RAP1A, member of RAS oncogene family (RAP1A), Canis lupus

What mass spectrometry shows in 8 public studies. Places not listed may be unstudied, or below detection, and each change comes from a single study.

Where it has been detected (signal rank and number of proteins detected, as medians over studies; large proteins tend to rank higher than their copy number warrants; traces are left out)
endothelial colony-forming cells  rank 1000 of 7200 (1 study)

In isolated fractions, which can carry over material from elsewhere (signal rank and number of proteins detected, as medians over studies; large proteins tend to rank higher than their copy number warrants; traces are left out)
MDCK cells, extracellular vesicles  rank 140 of 680 (2 studies, 93 to 180)
ileum, mucus  rank 400 of 3100 (1 study)
jejunum, mucus  rank 430 of 3500 (1 study)
duodenum, mucus  rank 430 of 3300 (1 study)
distal colon, mucus  rank 470 of 3600 (1 study)
cecum, mucus  rank 410 of 2700 (1 study)
proximal colon, mucus  rank 460 of 3200 (1 study)

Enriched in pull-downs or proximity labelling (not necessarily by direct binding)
streptavidin pull-downs of biotinylated proteins from MDCK T23 cells | BirA*-Afadin fusions vs BirA* alone | 35-fold (n=2)
anti-GFP pull-downs from MDCK-C7 cells expressing tagged human claudins or GFP | claudin 11 pull-down vs GFP alone | 2.2-fold (n=4)
anti-GFP pull-downs from MDCK-C7 cells expressing tagged human claudins or GFP | claudin 15 pull-down vs GFP alone | 2.4-fold (n=4)
anti-GFP pull-downs from MDCK-C7 cells expressing tagged human claudins or GFP | claudin 18.1 pull-down vs GFP alone | 3.7-fold (n=4)
anti-GFP pull-downs from MDCK-C7 cells expressing tagged human claudins or GFP | claudin 18.2 pull-down vs GFP alone | 2.1-fold (n=4); this study has 2 more such comparisons
streptavidin pull-downs of APEX2 proximity-labelled proteins from MDCK-II cells | Pals1-APEX2-EGFP (0 min) vs NES-APEX2 control | 2.3-fold (n=4)

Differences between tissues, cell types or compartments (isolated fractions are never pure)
pooled cerebrospinal fluid from dogs | SEC fraction 3 (EV-enriched) vs intact CSF | quantified only in SEC fraction 3 (n=3)
pooled cerebrospinal fluid from dogs | SEC fraction 3 vs SEC fraction 5 | quantified only in SEC fraction 3 (n=3)